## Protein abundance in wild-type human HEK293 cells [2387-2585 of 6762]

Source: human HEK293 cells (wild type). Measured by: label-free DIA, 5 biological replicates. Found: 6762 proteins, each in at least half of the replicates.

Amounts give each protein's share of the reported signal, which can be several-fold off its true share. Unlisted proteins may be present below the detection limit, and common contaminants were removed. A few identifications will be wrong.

2387. SAAL1 – Protein SAAL1 [Q96ER3] [64 ppm]
2388. POLE – DNA polymerase epsilon catalytic subunit A [Q07864] [64 ppm]
2389. MOB4 – MOB-like protein phocein [Q9Y3A3] [64 ppm]
2390. SLFN11 – Schlafen family member 11 [Q7Z7L1] [64 ppm]
2391. GTF3C3 – General transcription factor 3C polypeptide 3 [Q9Y5Q9] [64 ppm]
2392. RABGAP1 – Rab GTPase-activating protein 1 [Q9Y3P9] [64 ppm]
2393. TMEM30A – Cell cycle control protein 50A [Q9NV96] [64 ppm]
2394. WDR54 – WD repeat-containing protein 54 [Q9H977] [64 ppm]
2395. ZNF638 – Zinc finger protein 638 [Q14966] [63 ppm]
2396. GTF3C5 – General transcription factor 3C polypeptide 5 [Q9Y5Q8] [63 ppm]
2397. GLYR1 – Cytokine-like nuclear factor N-PAC [Q49A26] [63 ppm]
2398. ARID1A – AT-rich interactive domain-containing protein 1A [O14497] [63 ppm]
2399. GUK1 – Guanylate kinase [Q16774] [63 ppm]
2400. LYPLA2 – Acyl-protein thioesterase 2 [O95372] [63 ppm]
2401. BRCC3 – Lys-63-specific deubiquitinase BRCC36 [P46736] [63 ppm]
2402. FTO – Alpha-ketoglutarate-dependent dioxygenase FTO [Q9C0B1] [63 ppm]
2403. DPY19L3 – Protein C-mannosyl-transferase DPY19L3 [Q6ZPD9] [63 ppm]
2404. MOCS2 – Molybdopterin synthase catalytic subunit [O96007] [63 ppm]
2405. NCDN – Neurochondrin [Q9UBB6] [63 ppm]
2406. RHOC – Rho-related GTP-binding protein RhoC [P08134] [63 ppm]
2407. CDKAL1 – Threonylcarbamoyladenosine tRNA methylthiotransferase [Q5VV42] [63 ppm]
2408. ELP1 – Elongator complex protein 1 [O95163] [63 ppm]
2409. TRMT61A – tRNA (adenine(58)-N(1))-methyltransferase catalytic subunit TRMT61A [Q96FX7] [63 ppm]
2410. RPAP3 – RNA polymerase II-associated protein 3 [Q9H6T3] [63 ppm]
2411. PKP2 – Plakophilin-2 [Q99959] [63 ppm]
2412. GSK3B – Glycogen synthase kinase-3 beta [P49841] [63 ppm]
2413. SLC4A1AP – Kanadaptin [Q9BWU0] [63 ppm]
2414. POLR3C – DNA-directed RNA polymerase III subunit RPC3 [Q9BUI4] [63 ppm]
2415. TRMT2A – tRNA (uracil-5-)-methyltransferase homolog A [Q8IZ69] [63 ppm]
2416. NDUFB6 – NADH dehydrogenase [ubiquinone] 1 beta subcomplex subunit 6 [O95139] [63 ppm]
2417. HBS1L – HBS1-like protein [Q9Y450] [63 ppm]
2418. RBBP9 – Serine hydrolase RBBP9 [O75884] [63 ppm]
2419. STAT1 – Signal transducer and activator of transcription 1-alpha/beta [P42224] [63 ppm]
2420. ITPK1 – Inositol-tetrakisphosphate 1-kinase [Q13572] [63 ppm]
2421. BCOR – BCL-6 corepressor [Q6W2J9] [63 ppm]
2422. CEP97 – Centrosomal protein of 97 kDa [Q8IW35] [63 ppm]
2423. CDK7 – Cyclin-dependent kinase 7 [P50613] [63 ppm]
2424. CAMK2D – Calcium/calmodulin-dependent protein kinase type II subunit delta [Q13557] [63 ppm]
2425. NME4 – Nucleoside diphosphate kinase, mitochondrial [O00746] [63 ppm]
2426. DNAJC19 – Mitochondrial import inner membrane translocase subunit TIM14 [Q96DA6] [62 ppm]
2427. HIBCH – 3-hydroxyisobutyryl-CoA hydrolase, mitochondrial [Q6NVY1] [62 ppm]
2428. TMEM9 – Proton-transporting V-type ATPase complex assembly regulator TMEM9 [Q9P0T7] [62 ppm]
2429. SAP130 – Histone deacetylase complex subunit SAP130 [Q9H0E3] [62 ppm]
2430. FAM98A – Protein FAM98A [Q8NCA5] [62 ppm]
2431. TMED2 – Transmembrane emp24 domain-containing protein 2 [Q15363] [62 ppm]
2432. NLN – Neurolysin, mitochondrial [Q9BYT8] [62 ppm]
2433. ASCC3 – Activating signal cointegrator 1 complex subunit 3 [Q8N3C0] [62 ppm]
2434. MT-ATP8 – ATP synthase F(0) complex subunit 8 [P03928] [62 ppm]
2435. RBM12B – RNA-binding protein 12B [Q8IXT5] [62 ppm]
2436. TOR1AIP2 – Torsin-1A-interacting protein 2 [Q8NFQ8] [62 ppm]
2437. TAB1 – TGF-beta-activated kinase 1 and MAP3K7-binding protein 1 [Q15750] [62 ppm]
2438. UBA3 – NEDD8-activating enzyme E1 catalytic subunit [Q8TBC4] [62 ppm]
2439. LCLAT1 – Lysocardiolipin acyltransferase 1 [Q6UWP7] [62 ppm]
2440. POP7 – Ribonuclease P protein subunit p20 [O75817] [62 ppm]
2441. MRPL28 – Large ribosomal subunit protein bL28m [Q13084] [62 ppm]
2442. SCIN – Scinderin [Q9Y6U3] [62 ppm]
2443. DERL1 – Derlin-1 [Q9BUN8] [62 ppm]
2444. RIOK1 – Serine/threonine-protein kinase RIO1 [Q9BRS2] [62 ppm]
2445. SYNJ2BP – Synaptojanin-2-binding protein [P57105] [62 ppm]
2446. UTRN – Utrophin [P46939] [62 ppm]
2447. PTPRS – Receptor-type tyrosine-protein phosphatase S [Q13332] [62 ppm]
2448. PSMG2 – Proteasome assembly chaperone 2 [Q969U7] [62 ppm]
2449. ACO1 – Cytoplasmic aconitate hydratase [P21399] [62 ppm]
2450. NT5DC2 – 5'-nucleotidase domain-containing protein 2 [Q9H857] [62 ppm]
2451. GINS4 – DNA replication complex GINS protein SLD5 [Q9BRT9] [62 ppm]
2452. CLASP1 – CLIP-associating protein 1 [Q7Z460] [62 ppm]
2453. PURA – Transcriptional activator protein Pur-alpha [Q00577] [62 ppm]
2454. MGST3 – Glutathione S-transferase 3, mitochondrial [O14880] [62 ppm]
2455. NDUFA6 – NADH dehydrogenase [ubiquinone] 1 alpha subcomplex subunit 6 [P56556] [62 ppm]
2456. NFYC – Nuclear transcription factor Y subunit gamma [Q13952] [62 ppm]
2457. UBE2Z – Ubiquitin-conjugating enzyme E2 Z [Q9H832] [61 ppm]
2458. COASY – Bifunctional coenzyme A synthase [Q13057] [61 ppm]
2459. PLS1 – Plastin-1 [Q14651] [61 ppm]
2460. HTATSF1 – 17S U2 SnRNP complex component HTATSF1 [O43719] [61 ppm]
2461. NOL10 – Nucleolar protein 10 [Q9BSC4] [61 ppm]
2462. CUL2 – Cullin-2 [Q13617] [61 ppm]
2463. KRR1 – KRR1 small subunit processome component homolog [Q13601] [61 ppm]
2464. COLGALT2 – Procollagen galactosyltransferase 2 [Q8IYK4] [61 ppm]
2465. PDXK – Pyridoxal kinase [O00764] [61 ppm]
2466. SORT1 – Sortilin [Q99523] [61 ppm]
2467. SLK – STE20-like serine/threonine-protein kinase [Q9H2G2] [61 ppm]
2468. LSM12 – Protein LSM12 [Q3MHD2] [61 ppm]
2469. AKT2 – RAC-beta serine/threonine-protein kinase [P31751] [61 ppm]
2470. SFSWAP – Splicing factor, suppressor of white-apricot homolog [Q12872] [61 ppm]
2471. CYCS – Cytochrome c [P99999] [61 ppm]
2472. METAP1 – Methionine aminopeptidase 1 [P53582] [61 ppm]
2473. CLU – Clusterin [P10909] [61 ppm]
2474. AMFR – E3 ubiquitin-protein ligase AMFR [Q9UKV5] [61 ppm]
2475. GLB1 – Beta-galactosidase [P16278] [61 ppm]
2476. UNC119B – Protein unc-119 homolog B [A6NIH7] [61 ppm]
2477. RAD1 – Cell cycle checkpoint protein RAD1 [O60671] [61 ppm]
2478. PIGS – GPI-anchor transamidase component PIGS [Q96S52] [61 ppm]
2479. MTA3 – Metastasis-associated protein MTA3 [Q9BTC8] [61 ppm]
2480. FHL1 – Four and a half LIM domains protein 1 [Q13642] [61 ppm]
2481. OCRL – Inositol polyphosphate 5-phosphatase OCRL [Q01968] [60 ppm]
2482. C8orf33 – UPF0488 protein C8orf33 [Q9H7E9] [60 ppm]
2483. MCAT – Malonyl-CoA-acyl carrier protein transacylase, mitochondrial [Q8IVS2] [60 ppm]
2484. CPE – Carboxypeptidase E [P16870] [60 ppm]
2485. KPNA1 – Importin subunit alpha-5 [P52294] [60 ppm]
2486. APOBEC3C – DNA dC->dU-editing enzyme APOBEC-3C [Q9NRW3] [60 ppm]
2487. PIH1D1 – PIH1 domain-containing protein 1 [Q9NWS0] [60 ppm]
2488. GNG5 – Guanine nucleotide-binding protein G(I)/G(S)/G(O) subunit gamma-5 [P63218] [60 ppm]
2489. CHP1 – Calcineurin B homologous protein 1 [Q99653] [60 ppm]
2490. PTPRF – Receptor-type tyrosine-protein phosphatase F [P10586] [60 ppm]
2491. HOOK1 – Protein Hook homolog 1 [Q9UJC3] [60 ppm]
2492. POLRMT – DNA-directed RNA polymerase, mitochondrial [O00411] [60 ppm]
2493. TPP1 – Tripeptidyl-peptidase 1 [O14773] [60 ppm]
2494. MMAB – Corrinoid adenosyltransferase MMAB [Q96EY8] [60 ppm]
2495. PLOD3 – Multifunctional procollagen lysine hydroxylase and glycosyltransferase LH3 [O60568] [60 ppm]
2496. WDR46 – WD repeat-containing protein 46 [O15213] [60 ppm]
2497. IFT27 – Intraflagellar transport protein 27 homolog [Q9BW83] [60 ppm]
2498. CORO7 – Coronin-7 [P57737] [60 ppm]
2499. EXOC2 – Exocyst complex component 2 [Q96KP1] [60 ppm]
2500. UTP25 – U3 small nucleolar RNA-associated protein 25 homolog [Q68CQ4] [60 ppm]
2501. F11R – Junctional adhesion molecule A [Q9Y624] [60 ppm]
2502. GSK3A – Glycogen synthase kinase-3 alpha [P49840] [60 ppm]
2503. REXO4 – RNA exonuclease 4 [Q9GZR2] [60 ppm]
2504. TAF6L – TAF6-like RNA polymerase II p300/CBP-associated factor-associated factor 65 kDa subunit 6L [Q9Y6J9] [60 ppm]
2505. CSNK1A1 – Casein kinase I isoform alpha [P48729] [60 ppm]
2506. SHTN1 – Shootin-1 [A0MZ66] [60 ppm]
2507. ACOT8 – Acyl-coenzyme A thioesterase 8 [O14734] [60 ppm]
2508. KYAT3 – Kynurenine--oxoglutarate transaminase 3 [Q6YP21] [60 ppm]
2509. CLN6 – Ceroid-lipofuscinosis neuronal protein 6 [Q9NWW5] [60 ppm]
2510. EIF1 – Eukaryotic translation initiation factor 1 [P41567] [60 ppm]
2511. NCBP3 – Nuclear cap-binding protein subunit 3 [Q53F19] [60 ppm]
2512. TRABD – TraB domain-containing protein [Q9H4I3] [60 ppm]
2513. BPHL – Serine hydrolase BPHL [Q86WA6] [60 ppm]
2514. CDC40 – Pre-mRNA-processing factor 17 [O60508] [60 ppm]
2515. PRKCI – Protein kinase C iota type [P41743] [60 ppm]
2516. NCKAP1 – Nck-associated protein 1 [Q9Y2A7] [60 ppm]
2517. EML2 – Echinoderm microtubule-associated protein-like 2 [O95834] [60 ppm]
2518. MPG – DNA-3-methyladenine glycosylase [P29372] [60 ppm]
2519. LEO1 – RNA polymerase-associated protein LEO1 [Q8WVC0] [59 ppm]
2520. HGH1 – Protein HGH1 homolog [Q9BTY7] [59 ppm]
2521. ALDH6A1 – Methylmalonate-semialdehyde/malonate-semialdehyde dehydrogenase [acylating], mitochondrial [Q02252] [59 ppm]
2522. SCAF8 – SR-related and CTD-associated factor 8 [Q9UPN6] [59 ppm]
2523. SPDL1 – Protein Spindly [Q96EA4] [59 ppm]
2524. ATP13A1 – Endoplasmic reticulum transmembrane helix translocase [Q9HD20] [59 ppm]
2525. YTHDC2 – 3'-5' RNA helicase YTHDC2 [Q9H6S0] [59 ppm]
2526. RBM28 – RNA-binding protein 28 [Q9NW13] [59 ppm]
2527. TMX4 – Thioredoxin-related transmembrane protein 4 [Q9H1E5] [59 ppm]
2528. VAMP7 – Vesicle-associated membrane protein 7 [P51809] [59 ppm]
2529. NEFL – Neurofilament light polypeptide [P07196] [59 ppm]
2530. APP – Amyloid-beta precursor protein [P05067] [59 ppm]
2531. ELP3 – Elongator complex protein 3 [Q9H9T3] [59 ppm]
2532. NR2F2 – COUP transcription factor 2 [P24468] [59 ppm]
2533. QDPR – Dihydropteridine reductase [P09417] [59 ppm]
2534. LRWD1 – Leucine-rich repeat and WD repeat-containing protein 1 [Q9UFC0] [59 ppm]
2535. TK1 – Thymidine kinase, cytosolic [P04183] [59 ppm]
2536. NTMT1 – N-terminal Xaa-Pro-Lys N-methyltransferase 1 [Q9BV86] [59 ppm]
2537. AUP1 – Lipid droplet-regulating VLDL assembly factor AUP1 [Q9Y679] [59 ppm]
2538. POLE3 – DNA polymerase epsilon subunit 3 [Q9NRF9] [59 ppm]
2539. COPS7A – COP9 signalosome complex subunit 7a [Q9UBW8] [59 ppm]
2540. RAB3D – Ras-related protein Rab-3D [O95716] [59 ppm]
2541. MAP1LC3B2/MAP1LC3B – Microtubule-associated protein 1 light chain 3 beta 2 [A6NCE7] [59 ppm]
2542. CHCHD4 – Mitochondrial intermembrane space import and assembly protein 40 [Q8N4Q1] [59 ppm]
2543. AURKB – Aurora kinase B [Q96GD4] [59 ppm]
2544. SQSTM1 – Sequestosome-1 [Q13501] [59 ppm]
2545. NACC1 – Nucleus accumbens-associated protein 1 [Q96RE7] [59 ppm]
2546. SLX9 – Ribosome biogenesis protein SLX9 homolog [Q9NSI2] [59 ppm]
2547. EI24 – Etoposide-induced protein 2.4 homolog [O14681] [59 ppm]
2548. UGP2 – UTP--glucose-1-phosphate uridylyltransferase [Q16851] [59 ppm]
2549. POLB – DNA polymerase beta [P06746] [59 ppm]
2550. UTP14A – U3 small nucleolar RNA-associated protein 14 homolog A [Q9BVJ6] [58 ppm]
2551. AGRN – Agrin [O00468] [58 ppm]
2552. STAT3 – Signal transducer and activator of transcription 3 [P40763] [58 ppm]
2553. TSPYL1 – Testis-specific Y-encoded-like protein 1 [Q9H0U9] [58 ppm]
2554. DAXX – Death domain-associated protein 6 [Q9UER7] [58 ppm]
2555. RAB9A – Ras-related protein Rab-9A [P51151] [58 ppm]
2556. JMJD6 – Bifunctional arginine demethylase and lysyl-hydroxylase JMJD6 [Q6NYC1] [58 ppm]
2557. SKIC3 – Superkiller complex protein 3 [Q6PGP7] [58 ppm]
2558. SNX1 – Sorting nexin-1 [Q13596] [58 ppm]
2559. ARHGEF2 – Rho guanine nucleotide exchange factor 2 [Q92974] [58 ppm]
2560. EIF2B1 – Translation initiation factor eIF2B subunit alpha [Q14232] [58 ppm]
2561. CDK9 – Cyclin-dependent kinase 9 [P50750] [58 ppm]
2562. SLIT2 – Slit homolog 2 protein [O94813] [58 ppm]
2563. RPF2 – Ribosome production factor 2 homolog [Q9H7B2] [58 ppm]
2564. CUL3 – Cullin-3 [Q13618] [58 ppm]
2565. SFXN4 – Sideroflexin-4 [Q6P4A7] [58 ppm]
2566. MPHOSPH10 – U3 small nucleolar ribonucleoprotein protein MPP10 [O00566] [58 ppm]
2567. STX8 – Syntaxin-8 [Q9UNK0] [58 ppm]
2568. EMC6 – ER membrane protein complex subunit 6 [Q9BV81] [58 ppm]
2569. MPC2 – Mitochondrial pyruvate carrier 2 [O95563] [58 ppm]
2570. ARL6IP5 – PRA1 family protein 3 [O75915] [58 ppm]
2571. SYNE2 – Nesprin-2 [Q8WXH0] [58 ppm]
2572. MRPS25 – Small ribosomal subunit protein mS25 [P82663] [58 ppm]
2573. SNX6 – Sorting nexin-6 [Q9UNH7] [58 ppm]
2574. ADI1 – Acireductone dioxygenase [Q9BV57] [58 ppm]
2575. PDXDC1 – Pyridoxal-dependent decarboxylase domain-containing protein 1 [Q6P996] [58 ppm]
2576. EHMT2 – Histone-lysine N-methyltransferase EHMT2 [Q96KQ7] [57 ppm]
2577. KIF22 – Kinesin-like protein KIF22 [Q14807] [57 ppm]
2578. ACOX1 – Peroxisomal acyl-coenzyme A oxidase 1 [Q15067] [57 ppm]
2579. CHD1 – Chromodomain-helicase-DNA-binding protein 1 [O14646] [57 ppm]
2580. NFS1 – Cysteine desulfurase [Q9Y697] [57 ppm]
2581. RPS10P5 – Putative ribosomal protein eS10-like [Q9NQ39] [57 ppm]
2582. SNAP23 – Synaptosomal-associated protein 23 [O00161] [57 ppm]
2583. RAB3GAP2 – Rab3 GTPase-activating protein non-catalytic subunit [Q9H2M9] [57 ppm]
2584. PPM1F – Protein phosphatase 1F [P49593] [57 ppm]
2585. PTDSS1 – Phosphatidylserine synthase 1 [P48651] [57 ppm]